**EREG (Proepiregulin) in Homo sapiens**

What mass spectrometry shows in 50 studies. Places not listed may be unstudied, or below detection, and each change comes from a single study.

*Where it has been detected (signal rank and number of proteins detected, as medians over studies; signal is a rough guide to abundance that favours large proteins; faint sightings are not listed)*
• metastatic pancreatic ductal adenocarcinoma tumor  #1400 of 7000 (1 study)
• JSQ-3 cells  #1900 of 3300 (1 study)
• HCT116 cells  #2700 of 6000 (17 studies, middle half 2200 to 3100)
• DLD-1 cells  #2200 of 3800 (5 studies, 1500 to 3700)
• MIA PaCa-2 cells  #3100 of 6800 (3 studies, 1200 to 3300)
• SNU-C5 cells (Homo sapiens with Escherichia coli)  #3900 of 9100 (1 study)
• SU.86.86 cells  #3700 of 7900 (1 study)
• LM2 cells  #3600 of 7400 (1 study)
• OE33 cells  #3400 of 5500 (1 study)
• Calu-3 cells (Homo sapiens with Severe acute respiratory syndrome coronavirus 2)  #4000 of 7500 (2 studies, 3900 to 4000)
• SNU-C5 cells  #4200 of 8000 (1 study)
• A549 cells  #4500 of 8000 (3 studies, 4400 to 4900)
• HPAC cells  #4000 of 6100 (1 study)
• A375 cells  #5100 of 9000 (1 study)

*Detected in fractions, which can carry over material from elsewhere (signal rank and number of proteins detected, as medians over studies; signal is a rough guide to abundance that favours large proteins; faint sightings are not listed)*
• colorectal cancer organoids, culture medium  #340 of 3700 (1 study)
• MIA PaCa-2 cells, cell surface  #320 of 1300 (1 study)
• MIA PaCa-2 cells, culture medium  #620 of 2600 (2 studies, 550 to 680)

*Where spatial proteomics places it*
• mitochondrion (UniProt gives secreted and extracellular space)  NCI-H2009 cells
• plasma membrane  A549 cells

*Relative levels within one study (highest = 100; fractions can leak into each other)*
• HCT116 cells 100, HEK293T cells 2, RPE1 cells 1, U2OS cells 1
• NCI-H23 cells culture medium 100, NCI-H1975 cells culture medium 27, NCI-H1437 cells culture medium 20

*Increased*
• bleomycin (60 ug/mL, 72 h) vs DMSO control, in human A549 lung adenocarcinoma cells: 3.2× (n=5)
• BRG1 knockout after 8 months vs early time point, in human HCT116 colorectal cancer cells: 2.1× (n=2)
• vaccinia virus infection (18 h) vs mock, in human HFFF-TERT fibroblasts, cell-surface glycoprotein enrichment: 2.6× (n=2)
• palbociclib (7 days) vs DMSO, in serum-containing medium, in human MDA-MB-231 breast cancer cells: 3.5× (n=2)
• palbociclib (7 days) vs DMSO, serum-free medium for the last 24 h, in human MDA-MB-231 breast cancer cells: 2× (n=3)
• TR-57 (150 nM, 48 h) vs DMSO vehicle, in human MDA-MB-231 triple-negative breast cancer cells: 2.2× (n=11)
• FT709 (10 µM, 24 h) vs DMSO, in human MiaPaCa-2 pancreatic cancer cells: 1.7× (n=6)
• WEHI-092 (10 µM, 24 h) vs DMSO, in human MiaPaCa-2 pancreatic cancer cells: 1.8× (n=5)
• radioresistant OE33R vs parental radiosensitive OE33P, in human OE33 oesophageal adenocarcinoma cells: 1.6× (n=4)
• IL-1β priming vs unprimed, in conditioned medium of placenta-derived mesenchymal stromal cells from human donors: 4.8× (n=3)

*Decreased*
• A. baumannii outer membrane vesicles (100 μg/ml, 3 h) vs PBS, in human A549 lung epithelial cells: 7.2× (n=5)
• TGFB1 (10 ng/mL, 48 h) vs untreated, in human HCCLM3 hepatocellular carcinoma cells: quantified only in untreated (n=3)
• indisulam (24 h) vs DMSO, in human HCT116 cells: 2.1× (n=6)

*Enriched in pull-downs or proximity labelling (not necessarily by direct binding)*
• anti-PD-L1 proximity biotinylation pull-down vs IgG1 isotype control, in streptavidin pull-downs of surface proximity-biotinylated proteins from human BLM melanoma cells: 4.8× (n=3)

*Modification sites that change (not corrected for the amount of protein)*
• S161 phosphorylation (O14944): 10% serum (10 min) vs untreated, in human MIA PaCa-2 cells: 30× lower (n=4)